**VMA21 – Vacuolar ATPase assembly integral membrane protein VMA21, Homo sapiens [Q3ZAQ7] (entries 1 to 193 of 386)**

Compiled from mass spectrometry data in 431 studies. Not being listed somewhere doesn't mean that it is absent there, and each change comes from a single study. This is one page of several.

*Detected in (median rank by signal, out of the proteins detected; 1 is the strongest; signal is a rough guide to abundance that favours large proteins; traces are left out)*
• iPSC-derived dopaminergic neurons: #480 of 8800 (1 study)
• CaOV3 cells: #390 of 5000 (1 study)
• OVSAHO cells: #450 of 5000 (1 study)
• myotubes: #480 of 4800 (1 study)
• ES-2 cells: #490 of 4800 (1 study)
• H460 cells: #580 of 6500 (1 study)
• SK-N-BE(2) cells: #690 of 7600 (1 study)
• NIH:OVCAR-3 cells: #570 of 4900 (1 study)
• A2780 cells: #700 of 7300 (3 studies, 450 to 3100)
• HEK293A cells: #560 of 4400 (1 study)
• HEK293 Flp-In cells: #820 of 8400 (1 study)
• NCI-H23 cells: #760 of 5400 (2 studies, 250 to 1300)
• IGROV1 cells: #780 of 5200 (1 study)
• cardiac endothelial cells: #1100 of 8400 (1 study)
• Jurkat cells: #1000 of 7000 (6 studies, 420 to 2900)
• H441 cells: #1100 of 7600 (3 studies, 680 to 1100)
• CD4+ T cells: #1200 of 7700 (2 studies, 650 to 1700)
• brain endothelial cells: #1300 of 8500 (1 study)
• U251 cells: #1000 of 5400 (3 studies, 540 to 3400)
• aortic endothelial cells: #1300 of 8600 (1 study)
• HEL cells: #1000 of 5500 (1 study)
• cholangiocytes: #1200 of 7500 (1 study)
• CD8+ CAR-T cells: #1100 of 6400 (1 study)
• neural stem cells: #1300 of 8400 (2 studies, 730 to 1900)
• MEG-01 cells: #1200 of 7300 (2 studies, 800 to 1700)
• blood outgrowth endothelial cells: #1400 of 8300 (1 study)
• glioblastoma cells: #1200 of 6800 (4 studies, 830 to 3900)
• EBC-1 cells: #1300 of 7100 (1 study)
• PSN1 cells: #1500 of 8900 (1 study)
• teratoma: #910 of 3400 (1 study)
• EA.hy926 cells: #1400 of 7900 (2 studies, 1100 to 1600)
• kidney endothelial cells: #1500 of 8500 (1 study)
• KURAMOCHI cells: #1100 of 5100 (1 study)
• liver endothelial cells: #1500 of 8400 (1 study)
• lung endothelial cells: #1500 of 8500 (1 study)
• iPSC-derived macrophages: #1600 of 9100 (1 study)
• SNU-387 cells: #1300 of 6300 (2 studies, 720 to 1900)
• dentate gyrus: #1200 of 4900 (1 study)
• CD8+ T cells: #910 of 2900 (1 study)
• HCT-15 cells: #1300 of 5900 (2 studies, 650 to 2000)
• germinal vesicle oocytes: #1300 of 6000 (1 study)
• 2-cell embryo: #1400 of 6100 (1 study)
• glioma stem cells: #1500 of 7000 (3 studies, 840 to 3900)
• ovarian tumor: #1700 of 8900 (1 study)
• MV4-11 cells: #1500 of 6700 (5 studies, 730 to 3900)
• endothelial colony forming cells: #1700 of 8300 (1 study)
• pheochromocytoma cells: #1100 of 3600 (1 study)
• pluripotent stem cells: #1400 of 5600 (1 study)
• AC16 cells: #1600 of 6500 (2 studies, 1300 to 1800)
• interventricular septum: #1400 of 5400 (1 study)
• temporal cortex: #1400 of 4800 (2 studies, 1300 to 1400)
• bile duct: #1400 of 4600 (1 study)
• PC-3 cells: #1700 of 7200 (6 studies, 390 to 4800)
• AMO-1 cells: #1500 of 5300 (1 study)
• Flp-In T-REx 293 cells: #1900 of 8300 (1 study)
• MNT-1 cells: #1600 of 5800 (2 studies, 1100 to 2200)
• cerebral organoids: #1800 of 7200 (2 studies, 640 to 3000)
• SW480 cells: #1900 of 7500 (4 studies, 920 to 3600)
• MIA PaCa-2 cells: #1700 of 5600 (8 studies, middle half 1500 to 3300)
• HEK293 cells: #1900 of 7100 (24 studies, middle half 1300 to 3400)
• monocyte-derived macrophages: #1700 of 5800 (4 studies, 1100 to 2800)
• dermal fibroblasts: #1700 of 5800 (3 studies, 1000 to 2600)
• iPSC-derived cardiomyocyte differentiation culture: #1500 of 4400 (1 study)
• skin: #1500 of 4400 (2 studies, 1500 to 1600)
• RPE-1 cells: #1600 of 4600 (1 study)
• HT-29 cells: #2200 of 9100 (3 studies, 2100 to 2900)
• NCI-H660 cells: #2300 of 9500 (1 study)
• skin tumor: #1900 of 6500 (1 study)
• mobilized peripheral blood CD34+ cells: #2200 of 8300 (1 study)
• Calu-3 cells: #2100 of 7400 (2 studies, 1100 to 3100)
• SK-OV-3 cells: #1700 of 4900 (2 studies, 730 to 2700)
• iPSC-derived cardiomyocytes: #2300 of 8800 (2 studies, 1800 to 2800)
• UM-UC-3 cells: #1800 of 5200 (1 study)
• hepatic stellate cells: #2000 of 6400 (1 study)
• lung tumor: #2100 of 6800 (2 studies, 1300 to 3000)
• NUGC-4 cells: #1200 of 2300 (1 study)
• THP-1 macrophages: #1900 of 5500 (3 studies, 820 to 2400)
• HepG2 cells: #2300 of 7900 (8 studies, middle half 1800 to 3200)
• DLD-1 cells: #2500 of 9300 (2 studies, 2300 to 2700)
• leukemic stem/progenitor cells: #2300 of 7800 (1 study)
• thoracic aorta: #2200 of 6800 (1 study)
• HT-1080 cells: #2200 of 6600 (4 studies, 1400 to 3800)
• liver sinusoidal endothelial cells: #2200 of 6800 (1 study)
• blood: #1600 of 3400 (1 study)
• breast: #2300 of 7300 (1 study)
• LS174T cells: #2100 of 6000 (1 study)
• pancreatic ductal adenocarcinoma xenograft (Homo sapiens with Mus musculus): #1500 of 2800 (1 study)
• A549 cells: #2400 of 7300 (11 studies, middle half 1800 to 3700)
• fibroblasts: #1900 of 4700 (2 studies, 1800 to 2000)
• frontal cortex: #1800 of 4100 (1 study)
• HPAF-II cells: #1700 of 3400 (2 studies, 780 to 2600)
• T cells: #2100 of 5100 (3 studies, 1200 to 2900)
• LX-2 cells: #2500 of 7300 (2 studies, 1600 to 3400)
• JHOC-5 cells: #2400 of 6900 (2 studies, 580 to 4300)
• AML cells: #2300 of 6000 (3 studies, 1400 to 3100)
• skin organoid epidermis: #2500 of 7100 (1 study)
• Huh7 cells: #2600 of 7700 (6 studies, 600 to 6800)
• articular chondrocytes: #2600 of 7200 (1 study)
• lung adenocarcinoma cells: #2600 of 7100 (2 studies, 2200 to 2900)
• Mast97 cells: #2800 of 8700 (1 study)
• DU145 cells: #2400 of 6200 (2 studies, 2200 to 2600)
• colorectal adenoma: #2200 of 5200 (2 studies, 1400 to 3000)
• liver metastasis: #2600 of 7000 (1 study)
• HEK293T cells: #2500 of 6400 (19 studies, middle half 1900 to 3000)
• pancreatic cancer cell lines: #1800 of 3500 (1 study)
• BE(2)-C cells: #2700 of 7400 (1 study)
• A549 cells (Homo sapiens with Influenza A virus): #3000 of 8600 (3 studies, 2200 to 3500)
• MDA-MB-231 cells: #2400 of 5600 (15 studies, middle half 1700 to 3100)
• SUM159PT cells: #2400 of 5400 (2 studies, 1200 to 3600)
• CD4+ CAR-T cells: #2400 of 5100 (1 study)
• OE33 cells: #2400 of 5500 (1 study)
• T24 cells: #2700 of 6400 (2 studies, 2000 to 3300)
• SW1990 cells: #2800 of 7000 (1 study)
• MAST109 cells: #3100 of 8700 (1 study)
• D283 Med cells: #3300 of 9600 (1 study)
• iPSC-derived astrocytes: #2600 of 6100 (2 studies, 2500 to 2700)
• cultured cancer cells: #3100 of 8300 (1 study)
• peripheral blood leukemia cells: #2600 of 5700 (2 studies)
• LNCaP cells: #2800 of 6600 (3 studies, 2300 to 3200)
• MM1 cells: #2600 of 5600 (2 studies, 1400 to 3800)
• 22Rv1 cells: #2700 of 5800 (2 studies, 890 to 4400)
• EGI-1 cells: #2700 of 5800 (1 study)
• HL-60 cells: #2700 of 5700 (3 studies, 760 to 4100)
• differentiated neural progenitor cells: #2700 of 5900 (1 study)
• iPSC-derived neural cells: #3200 of 8300 (1 study)
• NB1 cells: #3200 of 8300 (2 studies, 2700 to 3800)
• MCF10A cells: #3000 of 7200 (5 studies, 1400 to 3800)
• iPSC-derived neurons: #3000 of 6900 (3 studies, 2700 to 3100)
• U2OS cells: #3100 of 7600 (5 studies, 1300 to 4400)
• HAP1 cells: #3100 of 7200 (8 studies, middle half 1400 to 4500)
• KCNR cells: #3400 of 8700 (1 study)
• A673 cells: #2800 of 5900 (2 studies, 2600 to 3000)
• bone marrow mesenchymal stromal cells: #2500 of 4800 (2 studies, 1400 to 3700)
• iPSC-derived podocytes: #2100 of 3400 (1 study)
• HUVEC: #3400 of 8500 (3 studies, 1400 to 4300)
• SCC61 cells: #2100 of 3300 (1 study)
• ChiPS4 cells: #2300 of 3900 (1 study)
• liver: #2800 of 5700 (4 studies, 1500 to 3000)
• SNU-C5 cells (Homo sapiens with Escherichia coli): #3600 of 9100 (1 study)
• MOLM-13 cells: #3300 of 7600 (2 studies, 2500 to 4100)
• SH-SY5Y cells: #3500 of 8600 (6 studies, 2000 to 6400)
• MCF-7 cells: #3300 of 7800 (11 studies, middle half 2100 to 4400)
• skin fibroblasts: #2700 of 5100 (2 studies, 2600 to 2800)
• CuFi-5 cells: #2300 of 3700 (1 study)
• HCT116 cells: #3100 of 6700 (15 studies, middle half 1400 to 4000)
• OE19 cells: #2100 of 3200 (1 study)
• Panc-1 cells: #3100 of 6600 (5 studies, 630 to 3600)
• intestinal organoid monolayers (Homo sapiens with microbial community): #3000 of 6300 (1 study)
• bone marrow stromal stem cells: #2300 of 3700 (1 study)
• OECM-1 cells: #3100 of 6700 (1 study)
• T-REx-293 cells: #3200 of 7100 (2 studies, 3200 to 3300)
• A549-ACE2 cells (Homo sapiens with Severe acute respiratory syndrome coronavirus 2): #2900 of 5700 (3 studies, 2600 to 2900)
• SNU-C5 cells: #3400 of 8000 (1 study)
• gastric cancer cell lines: #3400 of 7500 (1 study)
• A375 cells: #3100 of 6200 (10 studies, middle half 1900 to 3400)
• Calu-3 cells (Homo sapiens with Severe acute respiratory syndrome coronavirus 2): #3400 of 7400 (3 studies, 1100 to 5000)
• SaOS-2 cells: #2900 of 5400 (2 studies, 1500 to 4300)
• neutrophils: #2800 of 5000 (1 study)
• K562 cells: #3300 of 7000 (9 studies, middle half 2900 to 3500)
• embryonic stem cells: #3300 of 6900 (1 study)
• IMR-90 cells: #3400 of 7500 (1 study)
• MDA-MB-468 cells: #3100 of 6200 (4 studies, 2200 to 3600)
• jejunal mucosa: #3200 of 6400 (1 study)
• A549-ACE2 cells: #3000 of 5700 (3 studies, 2800 to 3200)
• cortical organoids: #2800 of 4800 (1 study)
• MCF7 and T47D cells: #3500 of 7400 (1 study)
• WM239A cells: #3400 of 7200 (1 study)
• AsPC-1 cells: #3300 of 6700 (1 study)
• jejunal enterocytes: #3200 of 6200 (1 study)
• head and neck squamous cell carcinoma tumor: #3900 of 9200 (1 study)
• A549-ACE2 cells (Homo sapiens with Severe acute respiratory syndrome-related coronavirus): #3100 of 5700 (1 study)
• NCI-H2030 cells: #2900 of 5000 (1 study)
• hepatocytes: #2900 of 5100 (1 study)
• OVCAR-8 cells: #3200 of 6000 (1 study)
• ME-1 cells: #3200 of 5800 (1 study)
• hTERT RPE-1 cells: #3700 of 7800 (2 studies, 2500 to 4900)
• LS1034 cells: #3700 of 7900 (1 study)
• SW620 cells: #3400 of 6500 (1 study)
• pluripotent stem cell-derived neurons: #2700 of 4100 (1 study)
• bladder cancer cell lines: #3000 of 4900 (1 study)
• pancreatic duct-like organoids: #2800 of 4200 (1 study)
• MDA-MB-231-LM2 cells: #3200 of 5600 (1 study)
• Mono-Mac-6 cells: #3300 of 6000 (1 study)
• SW1463 cells: #4000 of 8600 (1 study)
• A431 cells: #3900 of 7900 (3 studies, 1200 to 4200)
• iPSC-derived cardiac cells: #3600 of 6800 (1 study)
• MOLT-4 cells: #3400 of 6100 (1 study)
• stem cell-derived cerebral organoids: #3300 of 5600 (1 study)
• prostate cancer cells: #4000 of 8400 (2 studies, 3200 to 4800)
• RCC4 cells: #3500 of 6300 (1 study)
• N/TERT-1 keratinocytes: #3600 of 6900 (1 study)
• UT-7 cells: #3400 of 5900 (1 study)
• cancer cell lines: #3700 of 6600 (1 study)